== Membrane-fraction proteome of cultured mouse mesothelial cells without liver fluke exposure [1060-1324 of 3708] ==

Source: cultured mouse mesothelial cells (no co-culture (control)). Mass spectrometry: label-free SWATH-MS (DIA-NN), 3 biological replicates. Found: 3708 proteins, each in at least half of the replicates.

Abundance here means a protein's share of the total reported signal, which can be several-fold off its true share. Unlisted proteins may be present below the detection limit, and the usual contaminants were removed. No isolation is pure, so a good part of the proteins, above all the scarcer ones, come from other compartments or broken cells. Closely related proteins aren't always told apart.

Gene,Accession,Description,Share (ppm),Usual location
Ndufa5,Q9CPP6,NADH dehydrogenase [ubiquinone] 1 alpha subcomplex subunit 5,130,mitochondrion
Emc2,Q9CRD2,ER membrane protein complex subunit 2,120,endoplasmic reticulum
Elob,P62869,Elongin-B,120,nucleus
Ncbp1,Q3UYV9,Nuclear cap-binding protein subunit 1,120,nucleus and cytoplasm
Them6,Q80ZW2,Protein THEM6,120,secreted
Ggt7,Q99JP7,Glutathione hydrolase 7,120,membrane
Tmed7,D3YZZ5,Transmembrane emp24 domain-containing protein 7,120,
Eif3d,O70194,Eukaryotic translation initiation factor 3 subunit D,120,cytoplasm
Eif2s3x,Q9Z0N1,"Eukaryotic translation initiation factor 2 subunit 3, X-linked",120,cytoplasm and cytosol
Rps29,P62274,Small ribosomal subunit protein uS14,120,cytoplasm and cytosol
Psmd11,Q8BG32,26S proteasome non-ATPase regulatory subunit 11,120,
Dbt,P53395,"Lipoamide acyltransferase component of branched-chain alpha-keto acid dehydrogenase complex, mitochondrial",120,mitochondrion
Snrpb2,Q9CQI7,U2 small nuclear ribonucleoprotein B'',120,nucleus
Pfn1,P62962,Profilin-1,120,cytoplasm and cytoskeleton
Eif4e,P63073,Eukaryotic translation initiation factor 4E,120,cytoplasm and p-body
Cbr1b,A0A1B0GRG8,Carbonyl reductase (NADPH),120,
Cd2bp2,Q9CWK3,CD2 antigen cytoplasmic tail-binding protein 2,120,cytoplasm and nucleus
Bak1,O08734,Bcl-2 homologous antagonist/killer,120,mitochondrion
Gadd45gip1,Q9CR59,Large ribosomal subunit protein mL64,120,mitochondrion and nucleus
transcript=maker-scaffold10x_75_pilon-snap-gene-0.113-mRNA-1,maker-scaffold10x_75_pilon-snap-gene-0.1,,120,
Son,Q9QX47,Protein SON,120,nucleus
Park7,Q99LX0,Parkinson disease protein 7 homolog,120,cell membrane and cytoplasm
Map2k3,O09110,Dual specificity mitogen-activated protein kinase kinase 3,120,
Mrps9,Q9D7N3,Small ribosomal subunit protein uS9m,120,mitochondrion
Trnt1,Q8K1J6,"CCA tRNA nucleotidyltransferase 1, mitochondrial",120,mitochondrion and cytoplasm
Ndufs7,Q9DC70,"NADH dehydrogenase [ubiquinone] iron-sulfur protein 7, mitochondrial",120,mitochondrion
Aqr,Q8CFQ3,RNA helicase aquarius,120,nucleus and nucleoplasm
Fahd1,Q8R0F8,"Oxaloacetate tautomerase FAHD1, mitochondrial",120,mitochondrion and cytoplasm
Rrp1,P56183,Ribosomal RNA processing protein 1 homolog A,120,nucleus and nucleolus
Nup58,Q8R332,Nucleoporin p58/p45,120,nucleus and nuclear pore complex
Lrp1,Q91ZX7,Prolow-density lipoprotein receptor-related protein 1,120,cell membrane and membrane
Atp2b1,G5E829,Plasma membrane calcium-transporting ATPase 1,120,cell membrane and basolateral cell membrane
Mta1,Q8K4B0,Metastasis-associated protein MTA1,120,nucleus and cytoplasm
Gnl3l,Q6PGG6,Guanine nucleotide-binding protein-like 3-like protein,120,nucleus and nucleolus
Get1,Q8K0D7,Guided entry of tail-anchored proteins factor 1,120,endoplasmic reticulum
Wdr43,Q6ZQL4,WD repeat-containing protein 43,120,nucleus and nucleolus
Anxa1,P10107,Annexin A1,120,nucleus and cytoplasm
Coa3,Q9D2R6,"Cytochrome c oxidase assembly factor 3 homolog, mitochondrial",120,mitochondrion
Rdh13,Q8CEE7,Retinol dehydrogenase 13,120,mitochondrion
Ecsit,Q9QZH6,"Evolutionarily conserved signaling intermediate in Toll pathway, mitochondrial",120,cytoplasm and nucleus
Dab2,P98078,Disabled homolog 2,120,cytoplasmic vesicle and clathrin-coated vesicle membrane
Parn,Q8VDG3,Poly(A)-specific ribonuclease PARN,120,nucleus and cytoplasm
Dhcr7,O88455,7-dehydrocholesterol reductase,120,endoplasmic reticulum
Tars2,Q3UQ84,"Threonine--tRNA ligase, mitochondrial",120,mitochondrion
Ndufaf5,A2APY7,"Arginine-hydroxylase NDUFAF5, mitochondrial",120,mitochondrion
Eif3e,P60229,Eukaryotic translation initiation factor 3 subunit E,120,cytoplasm and nucleus
Rap2b,P61226,Ras-related protein Rap-2b,120,recycling endosome membrane
Sigmar1,O55242,Sigma non-opioid intracellular receptor 1,120,nucleus and cytoplasmic vesicle
Cstf2,Q8BIQ5,Cleavage stimulation factor subunit 2,120,nucleus
Mmut,P16332,"Methylmalonyl-CoA mutase, mitochondrial",120,mitochondrion and cytoplasm
Mia2,Q91ZV0,Melanoma inhibitory activity protein 2,120,endoplasmic reticulum
Ergic2,Q9CR89,Endoplasmic reticulum-Golgi intermediate compartment protein 2,120,endoplasmic reticulum and Golgi
Hnrnph3,D3YWT1,Heterogeneous nuclear ribonucleoprotein H3,120,
Znf207,Q9JMD0,BUB3-interacting and GLEBS motif-containing protein ZNF207,120,nucleus and chromosome
Ccar1,Q8CH18,Cell division cycle and apoptosis regulator protein 1,120,cytoplasm and perinuclear region
Pdlim7,Q3TJD7,PDZ and LIM domain protein 7,120,cytoplasm and cytoskeleton
Erlin2,Q8BFZ9,Erlin-2,120,endoplasmic reticulum
Sap18,O55128,Histone deacetylase complex subunit SAP18,120,nucleus and cytoplasm
Poglut1,Q8BYB9,Protein O-glucosyltransferase 1,120,endoplasmic reticulum
Mrpl35,Q9CQL6,Large ribosomal subunit protein bL35m,120,mitochondrion
Ndufv2,Q9D6J6,"NADH dehydrogenase [ubiquinone] flavoprotein 2, mitochondrial",120,mitochondrion
Chmp6,P0C0A3,Charged multivesicular body protein 6,120,endomembrane system and endosome membrane
Isca1,Q9D924,"Iron-sulfur cluster assembly 1 homolog, mitochondrial",120,mitochondrion
Nom1,Q3UFM5,Nucleolar MIF4G domain-containing protein 1,120,nucleus and nucleolus
Rps24,P62849,Small ribosomal subunit protein eS24,110,cytoplasm and nucleus
Stim1,P70302,Stromal interaction molecule 1,110,cell membrane and endoplasmic reticulum
Apoo,Q9DCZ4,MICOS complex subunit Mic26,110,mitochondrion and endoplasmic reticulum
Plbd2,Q3TCN2,Putative phospholipase B-like 2,110,lysosome
Ruvbl2,Q9WTM5,RuvB-like 2,110,nucleus and nucleoplasm
Cd44,P15379,CD44 antigen,110,cell membrane and cell projection
Spryd7,Q3TFQ1,SPRY domain-containing protein 7,110,
Ndufa12,Q7TMF3,NADH dehydrogenase [ubiquinone] 1 alpha subcomplex subunit 12,110,mitochondrion
Icmt,Q9EQK7,Protein-S-isoprenylcysteine O-methyltransferase,110,endoplasmic reticulum
Eif4g1,Q6NZJ6,Eukaryotic translation initiation factor 4 gamma 1,110,cytoplasm and nucleus
Mrpl37,Q921S7,Large ribosomal subunit protein mL37,110,mitochondrion
Prpf3,Q922U1,U4/U6 small nuclear ribonucleoprotein Prp3,110,nucleus
Glipr2,Q9CYL5,Golgi-associated plant pathogenesis-related protein 1,110,Golgi
Mipep,A6H611,Mitochondrial intermediate peptidase,110,mitochondrion
Chp1,P61022,Calcineurin B homologous protein 1,110,nucleus and cytoplasm
Hnrnph1,O35737,Heterogeneous nuclear ribonucleoprotein H,110,nucleus and nucleoplasm
Mrpl2,Q9D773,Large ribosomal subunit protein uL2m,110,mitochondrion
Hsph1,Q61699,Heat shock protein 105 kDa,110,cytoplasm and nucleus
Hsd17b8,P50171,(3R)-3-hydroxyacyl-CoA dehydrogenase,110,mitochondrion
Pgs1,Q8BHF7,"CDP-diacylglycerol--glycerol-3-phosphate 3-phosphatidyltransferase, mitochondrial",110,mitochondrion
RTRAF,Q9CQE8,"RNA transcription, translation and transport factor protein",110,nucleus and cytoplasm
Bpnt2,Q80V26,"Golgi-resident adenosine 3',5'-bisphosphate 3'-phosphatase",110,Golgi
Rala,P63321,Ras-related protein Ral-A,110,cell membrane and cleavage furrow
Gosr1,O88630,Golgi SNAP receptor complex member 1,110,Golgi
Rbm10,Q99KG3,RNA-binding protein 10,110,nucleus
Nhp2,Q9CRB2,H/ACA ribonucleoprotein complex subunit 2,110,nucleus and nucleolus
Stx7,O70439,Syntaxin-7,110,early endosome membrane
Yipf3,Q3UDR8,Protein YIPF3,110,cell membrane and Golgi
Stard3nl,Q9DCI3,STARD3 N-terminal-like protein,110,late endosome membrane
Thoc6,Q5U4D9,THO complex subunit 6 homolog,110,nucleus
Ddx19a,Q61655,ATP-dependent RNA helicase DDX19A,110,cytoplasm and nucleus
Mrps7,Q80X85,Small ribosomal subunit protein uS7m,110,mitochondrion
Emc6,Q9CQW0,ER membrane protein complex subunit 6,110,endoplasmic reticulum
Serbp1,Q9CY58,SERPINE1 mRNA-binding protein 1,110,cytoplasm and nucleus
Iqgap1,Q9JKF1,Ras GTPase-activating-like protein IQGAP1,110,cell membrane and nucleus
Pebp1,P70296,Phosphatidylethanolamine-binding protein 1,110,cytoplasm
Dnaja2,Q9QYJ0,DnaJ homolog subfamily A member 2,110,membrane
Surf6,P70279,Surfeit locus protein 6,110,nucleus and nucleoplasm
FAM120A,Q6A0A9,Constitutive coactivator of PPAR-gamma-like protein 1,110,cytoplasm and cell membrane
Pls3,Q99K51,Plastin-3,110,cytoplasm
Lss,Q8BLN5,Lanosterol synthase,110,endoplasmic reticulum
Mars2,Q499X9,"Methionine--tRNA ligase, mitochondrial",110,mitochondrion
Mrpl44,Q9CY73,Large ribosomal subunit protein mL44,110,mitochondrion
Cyp20a1,Q8BKE6,Cytochrome P450 20A1,110,membrane
Atp5po,Q9DB20,"ATP synthase peripheral stalk subunit OSCP, mitochondrial",110,mitochondrion
Psmd6,Q99JI4,26S proteasome non-ATPase regulatory subunit 6,110,
Necap2,Q9D1J1,Adaptin ear-binding coat-associated protein 2,110,cytoplasmic vesicle and clathrin-coated vesicle membrane
Sub1,P11031,Activated RNA polymerase II transcriptional coactivator p15,110,nucleus
Mrpl45,Q9D0Q7,Large ribosomal subunit protein mL45,110,mitochondrion
Hnrnpdl,Q9Z130,Heterogeneous nuclear ribonucleoprotein D-like,110,nucleus and cytoplasm
Krr1,Q8BGA5,KRR1 small subunit processome component homolog,110,nucleus and nucleolus
Tmed1,Q3V009,Transmembrane emp24 domain-containing protein 1,110,cell membrane and endoplasmic reticulum
Cbr3,Q8K354,Carbonyl reductase [NADPH] 3,110,cytoplasm
Abcc1,O35379,Multidrug resistance-associated protein 1,110,cell membrane and basolateral cell membrane
Utrn,E9Q6R7,Utrophin,110,
Pelp1,Q9DBD5,"Proline-, glutamic acid- and leucine-rich protein 1",110,nucleus and nucleolus
Mrpl38,Q8K2M0,Large ribosomal subunit protein mL38,110,mitochondrion
Cpsf3,Q9QXK7,Cleavage and polyadenylation specificity factor subunit 3,110,nucleus
Clic1,Q9Z1Q5,Chloride intracellular channel protein 1,110,nucleus and cytoplasm
Dek,Q7TNV0,Protein DEK,110,nucleus
Galnt7,Q80VA0,N-acetylgalactosaminyltransferase 7,110,Golgi
Hoga1,Q9DCU9,"4-hydroxy-2-oxoglutarate aldolase, mitochondrial",110,mitochondrion
Psmc4,P54775,26S proteasome regulatory subunit 6B,110,cytoplasm and nucleus
Nipsnap3b,Q9CQE1,Protein NipSnap homolog 3B,110,cytoplasm and cytosol
Tmod3,Q9JHJ0,Tropomodulin-3,110,cytoplasm and cytoskeleton
Ipo7,Q9EPL8,Importin-7,110,cytoplasm and nucleus
Dnajc7,Q9QYI3,DnaJ homolog subfamily C member 7,110,cytoplasm and nucleus
Ipo5,Q8BKC5,Importin-5,110,cytoplasm and nucleus
Psmb6,Q60692,Proteasome subunit beta type-6,110,cytoplasm and nucleus
Nt5c3a,Q9D020,Cytosolic 5'-nucleotidase 3A,110,cytoplasm
Lrp8,Q924X6,Low-density lipoprotein receptor-related protein 8,110,cell membrane and secreted
Vamp7,P70280,Vesicle-associated membrane protein 7,100,cytoplasmic vesicle and secretory vesicle membrane
Atxn2l,Q7TQH0,Ataxin-2-like protein,100,membrane and cytoplasm
Slc6a6,O35316,Sodium- and chloride-dependent taurine transporter,100,cell membrane
Ybx3,Q9JKB3,Y-box-binding protein 3,100,cytoplasm and nucleus
Acadvl,P50544,"Very long-chain specific acyl-CoA dehydrogenase, mitochondrial",100,mitochondrion
Gja1,P23242,Gap junction alpha-1 protein,100,cell membrane and cell junction
Gna13,P27601,Guanine nucleotide-binding protein subunit alpha-13,100,membrane and melanosome
Csnk2a2,O54833,Casein kinase II subunit alpha',100,nucleus and cytoplasm
Mrpl49,Q9CQ40,Large ribosomal subunit protein mL49,100,mitochondrion
Ddx47,Q9CWX9,Probable ATP-dependent RNA helicase DDX47,100,nucleus and nucleolus
Skic8,Q9ERF3,Superkiller complex protein 8,100,nucleus and cytoplasm
Pi4k2a,Q2TBE6,Phosphatidylinositol 4-kinase type 2-alpha,100,Golgi and membrane raft
Emc3,Q99KI3,ER membrane protein complex subunit 3,100,endoplasmic reticulum
Tmem101,Q91VP7,Transmembrane protein 101,100,membrane
Ces1b,D3Z5G7,Carboxylic ester hydrolase,100,
Lamp2,P17047,Lysosome-associated membrane glycoprotein 2,100,lysosome and endosome membrane
Tmx4,Q8C0L0,Thioredoxin-related transmembrane protein 4,100,nucleus and endoplasmic reticulum
Sh3bgrl,Q9JJU8,Adapter Sh3bgrl,100,cytoplasm and cytosol
Ilk,O55222,Scaffold protein ILK,100,cell junction and focal adhesion
Gnaq,P21279,Guanine nucleotide-binding protein G(q) subunit alpha,100,cell membrane and Golgi
Arf5,P84084,ADP-ribosylation factor 5,100,Golgi and cytoplasm
Arl1,P61211,ADP-ribosylation factor-like protein 1,100,Golgi and membrane
Psmb3,Q9R1P1,Proteasome subunit beta type-3,100,cytoplasm and nucleus
Brd2,Q7JJ13,Bromodomain-containing protein 2,100,nucleus and chromosome
Myadm,O35682,Myeloid-associated differentiation marker,100,membrane
Scrib,Q80U72,Protein scribble homolog,100,cell membrane and cell junction
Prdx2,Q61171,Peroxiredoxin-2,100,cytoplasm
Ptges3,Q9R0Q7,Prostaglandin E synthase 3,100,cytoplasm
Rcc2,Q8BK67,Protein RCC2,100,nucleus and nucleolus
Sh3gl1,Q62419,Endophilin-A2,100,cytoplasm and early endosome membrane
Gpx1,P11352,Glutathione peroxidase 1,100,cytoplasm and mitochondrion
Man2a1,P27046,Alpha-mannosidase 2,100,Golgi
Asah1,Q9WV54,Acid ceramidase,100,lysosome and secreted
Fkbp4,P30416,Peptidyl-prolyl cis-trans isomerase FKBP4,100,cytoplasm and cytosol
Snrpf,P62307,Small nuclear ribonucleoprotein F,100,cytoplasm and cytosol
Nceh1,Q8BLF1,Neutral cholesterol ester hydrolase 1,100,cell membrane and microsome
Mospd2,Q9CWP6,Motile sperm domain-containing protein 2,100,endoplasmic reticulum
Clcc1,Q99LI2,Chloride channel CLIC-like protein 1,100,endoplasmic reticulum
Mrps17,Q9CQE3,Small ribosomal subunit protein uS17m,100,mitochondrion
Mrpl46,Q9EQI8,Large ribosomal subunit protein mL46,100,mitochondrion
Prc1,Q99K43,Protein regulator of cytokinesis 1,100,nucleus and cytoplasm
Abcb4,P21440,Phosphatidylcholine translocator ABCB4,100,cell membrane and apical cell membrane
Golga5,Q9QYE6,Golgin subfamily A member 5,99,Golgi
Ppie,Q9QZH3,Peptidyl-prolyl cis-trans isomerase E,99,nucleus
Copz1,P61924,Coatomer subunit zeta-1,99,cytoplasm and Golgi
Ddr2,Q62371,Discoidin domain-containing receptor 2,99,cell membrane
Dnajc11,Q5U458,DnaJ homolog subfamily C member 11,99,mitochondrion
Psma3,O70435,Proteasome subunit alpha type-3,99,cytoplasm and nucleus
Mccc2,Q3ULD5,"Methylcrotonoyl-CoA carboxylase beta chain, mitochondrial",99,mitochondrion
Lsm7,Q9CQQ8,U6 snRNA-associated Sm-like protein LSm7,99,nucleus
Lin7c,O88952,Protein lin-7 homolog C,98,cell membrane and basolateral cell membrane
Bms1,Q6PGF5,"BMS1 homolog, ribosome assembly protein (Yeast)",98,
Ech1,O35459,"Delta(3,5)-Delta(2,4)-dienoyl-CoA isomerase, mitochondrial",98,mitochondrion and peroxisome
Mrpl40,Q9Z2Q5,Large ribosomal subunit protein mL40,98,mitochondrion
Kyat3,Q71RI9,Kynurenine--oxoglutarate transaminase 3,98,
Ormdl3,Q9CPZ6,ORM1-like protein 3,98,endoplasmic reticulum
Tm9sf3,Q9ET30,Transmembrane 9 superfamily member 3,98,membrane
Strn,O55106,Striatin,97,cytoplasm and membrane
Atl2,Q6PA06,Atlastin-2,97,endoplasmic reticulum
Auh,Q9JLZ3,"Methylglutaconyl-CoA hydratase, mitochondrial",97,mitochondrion
Heatr1,G3X9B1,HEAT repeat-containing protein 1,97,
Api5,O35841,Apoptosis inhibitor 5,97,nucleus and cytoplasm
Cherp,Q8CGZ0,Calcium homeostasis endoplasmic reticulum protein,97,cytoplasm and perinuclear region
Sec62,Q8BU14,Translocation protein SEC62,97,endoplasmic reticulum
Dars2,Q8BIP0,"Aspartate--tRNA ligase, mitochondrial",96,mitochondrion
Mrpl47,Q8K2Y7,Large ribosomal subunit protein uL29m,96,mitochondrion
Cnn3,Q9DAW9,Calponin-3,96,
Ap1m1,P35585,AP-1 complex subunit mu-1,96,Golgi and cytoplasmic vesicle
Eny2,Q9JIX0,Transcription and mRNA export factor ENY2,96,nucleus and nucleoplasm
Mapre1,Q61166,Microtubule-associated protein RP/EB family member 1,96,cytoplasm and cytoskeleton
transcript=maker-scaffold10x_142_pilon-snap-gene-0.84-mRNA-1,maker-scaffold10x_142_pilon-snap-gene-0.,,96,
Plaa,P27612,Phospholipase A-2-activating protein,96,nucleus and cytoplasm
Lars1,Q8BMJ2,"Leucine--tRNA ligase, cytoplasmic",96,cytoplasm
Ppp2cb/Ppp2ca,P62715,Serine/threonine-protein phosphatase 2A catalytic subunit beta isoform,96,cytoplasm and nucleus
Ptpn1,P35821,Tyrosine-protein phosphatase non-receptor type 1,96,endoplasmic reticulum
Mcl1,P97287,Induced myeloid leukemia cell differentiation protein Mcl-1 homolog,96,membrane and cytoplasm
Sdcbp,O08992,Syntenin-1,95,cell junction and focal adhesion
Mrpl10,Q3TBW2,Large ribosomal subunit protein uL10m,95,mitochondrion
Mars1,Q68FL6,"Methionine--tRNA ligase, cytoplasmic",95,cytoplasm and cytosol
Imp3,Q921Y2,U3 small nucleolar ribonucleoprotein protein IMP3,95,nucleus and nucleolus
Eif3g,Q9Z1D1,Eukaryotic translation initiation factor 3 subunit G,95,cytoplasm and nucleus
Cspg4,Q8VHY0,Chondroitin sulfate proteoglycan 4,95,cell membrane and apical cell membrane
Cisd1,Q91WS0,CDGSH iron-sulfur domain-containing protein 1,94,mitochondrion
Set,Q9EQU5,Protein SET,94,cytoplasm and cytosol
Itga3,Q62470,Integrin alpha-3,94,cell membrane and cell projection
Sdhaf2,Q8C6I2,"Succinate dehydrogenase assembly factor 2, mitochondrial",94,mitochondrion
Mcm6,P97311,DNA replication licensing factor MCM6,94,nucleus and chromosome
Rrp15,Q9CYX7,RRP15-like protein,94,
Ppil1,Q9D0W5,Peptidyl-prolyl cis-trans isomerase-like 1,94,nucleus
Atp6ap1,Q9R1Q9,V-type proton ATPase subunit S1,94,endoplasmic reticulum and cytoplasmic vesicle
Ociad1,Q9CRD0,OCIA domain-containing protein 1,94,endosome
Raver1,Q9CW46,Ribonucleoprotein PTB-binding 1,94,nucleus and cytoplasm
Dynlrb1,P62627,Dynein light chain roadblock-type 1,94,cytoplasm and cytoskeleton
Prdx6,O08709,Peroxiredoxin-6,94,cytoplasm and lysosome
Usp7,Q6A4J8,Ubiquitin carboxyl-terminal hydrolase 7,93,nucleus and cytoplasm
Plpbp,Q9Z2Y8,Pyridoxal phosphate homeostasis protein,93,
Rcl1,Q9JJT0,RNA 3'-terminal phosphate cyclase-like protein,93,nucleus and nucleolus
Elp1,Q7TT37,Elongator complex protein 1,93,cytoplasm and nucleus
Nudc,O35685,Nuclear migration protein nudC,93,cytoplasm and cytoskeleton
Upf1,Q9EPU0,Regulator of nonsense transcripts 1,92,cytoplasm and p-body
Tk2,Q9R088,"Thymidine kinase 2, mitochondrial",92,mitochondrion
Dnm1/Dnm2,P39053,Dynamin-1,92,cell membrane and membrane
Ddx6,P54823,Probable ATP-dependent RNA helicase DDX6,92,cytoplasm and p-body
Hnrnpll,Q921F4,Heterogeneous nuclear ribonucleoprotein L-like,92,
Sin3a,Q60520,Paired amphipathic helix protein Sin3a,92,nucleus and nucleolus
Akr1b8,P45377,Aldose reductase-related protein 2,91,cytoplasm
Nup88,Q8CEC0,Nuclear pore complex protein Nup88,91,nucleus and nuclear pore complex
Ktn1,Q61595,Kinectin,91,endoplasmic reticulum
Npepps,Q11011,Puromycin-sensitive aminopeptidase,91,cytoplasm and cytosol
Mlycd,Q99J39,"Malonyl-CoA decarboxylase, mitochondrial",91,cytoplasm and mitochondrion
Ddx10,Q80Y44,Probable ATP-dependent RNA helicase DDX10,91,cytoplasm and nucleus
Zc3h13,E9Q784,Zinc finger CCCH domain-containing protein 13,91,nucleus and nucleoplasm
Psmb2,Q9R1P3,Proteasome subunit beta type-2,91,cytoplasm and nucleus
Slc7a1,Q09143,High affinity cationic amino acid transporter 1,91,cell membrane
Utp20,Q5XG71,Small subunit processome component 20 homolog,91,nucleus and nucleolus
Mcu,Q3UMR5,"Calcium uniporter protein, mitochondrial",91,mitochondrion
Mgat2,Q921V5,"Alpha-1,6-mannosyl-glycoprotein 2-beta-N-acetylglucosaminyltransferase",91,Golgi
Eif3f,Q9DCH4,Eukaryotic translation initiation factor 3 subunit F,90,cytoplasm
Pfdn2,O70591,Prefoldin subunit 2,90,nucleus and cytoplasm
Vps26a,P40336,Vacuolar protein sorting-associated protein 26A,90,cytoplasm and endosome membrane
Lamc1,P02468,Laminin subunit gamma-1,90,secreted and extracellular space
Imp4,Q8VHZ7,U3 small nucleolar ribonucleoprotein protein IMP4,90,nucleus and nucleolus
Gnpat,P98192,Dihydroxyacetone phosphate acyltransferase,90,peroxisome
Sptlc1,O35704,Serine palmitoyltransferase 1,90,endoplasmic reticulum
Afg3l2,Q8JZQ2,Mitochondrial inner membrane m-AAA protease component AFG3L2,89,mitochondrion
Ncbp2,Q9CQ49,Nuclear cap-binding protein subunit 2,89,nucleus and cytoplasm
Arl6ip1,Q9JKW0,ADP-ribosylation factor-like protein 6-interacting protein 1,89,endomembrane system and endoplasmic reticulum
Stx17,Q9D0I4,Syntaxin-17,89,endoplasmic reticulum and smooth endoplasmic reticulum membrane
Eif5b,Q05D44,Eukaryotic translation initiation factor 5B,89,cytoplasm
Sec31a,Q3UPL0,Protein transport protein Sec31A,89,cytoplasm and cytoplasmic vesicle